## A0A0D3A1W3 (Peptidyl-prolyl cis-trans isomerase), Brassica oleracea

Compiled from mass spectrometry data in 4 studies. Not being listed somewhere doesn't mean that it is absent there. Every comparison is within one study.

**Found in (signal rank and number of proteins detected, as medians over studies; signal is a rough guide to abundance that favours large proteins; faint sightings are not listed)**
seedling | #71 of 120 (1 study)
leaf | #530 of 5200 (1 study)
fermented cabbage (microbial community with Brassica oleracea) | #410 of 1000 (1 study)

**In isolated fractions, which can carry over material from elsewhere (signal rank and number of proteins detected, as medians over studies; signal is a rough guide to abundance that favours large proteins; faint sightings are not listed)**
apoplast, extracellular vesicles | #180 of 890 (1 study)